Amuc_1841 – Thioredoxin domain in Akkermansia muciniphila

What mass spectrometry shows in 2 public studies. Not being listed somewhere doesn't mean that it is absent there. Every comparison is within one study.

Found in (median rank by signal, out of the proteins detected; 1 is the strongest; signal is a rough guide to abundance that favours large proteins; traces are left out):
feces (Mus musculus with Bacteroides caecimuris with Akkermansia muciniphila) — no. 1600 of 3900 (1 study)

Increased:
feces of gnotobiotic mice colonized with Bacteroides caecimuris; added Akkermansia muciniphila vs Bacteroides caecimuris alone, in control mice: quantified only in wild type, +Akkermansia (n=6)
feces of gnotobiotic mice colonized with Bacteroides caecimuris; added Akkermansia muciniphila vs Bacteroides caecimuris alone, in Hsp60-deleted mice: quantified only in Hsp60 deletion, +Akkermansia (n=6)

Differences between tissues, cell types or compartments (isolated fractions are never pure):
secreted fractions of Akkermansia muciniphila culture medium; extracellular vesicles vs EV-free supernatant: 3.4-fold lower (n=3)